**Zea mays Cytokinin riboside 5'-monophosphate phosphoribohydrolase (LOC100285847)**

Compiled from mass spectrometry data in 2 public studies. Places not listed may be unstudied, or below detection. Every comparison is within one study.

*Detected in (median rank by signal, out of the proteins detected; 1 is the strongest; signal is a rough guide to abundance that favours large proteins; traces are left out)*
root (Zea mays with Herbaspirillum seropedicae); #620 of 1000 (1 study)
root; #3000 of 5200 (1 study)

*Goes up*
roots of maize seedlings (var. Dekalb 7815) grown in CaCl2 solution; Herbaspirillum seropedicae HRC54 inoculation vs uninoculated: 1.8× (n=3)